wkd (TBC1 domain family member whacked) in Drosophila melanogaster

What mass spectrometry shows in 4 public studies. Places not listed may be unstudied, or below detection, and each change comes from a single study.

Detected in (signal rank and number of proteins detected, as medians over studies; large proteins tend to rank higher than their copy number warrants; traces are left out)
  prepupa — rank 1600 of 6900 (1 study)
  larva — rank 1500 of 5000 (1 study)
  head — rank 3700 of 5800 (2 studies, 3600 to 3800)

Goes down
  P. entomophila infection (16 h) vs uninfected, in dissected guts of adult female Drosophila melanogaster: 1.6x (n=5)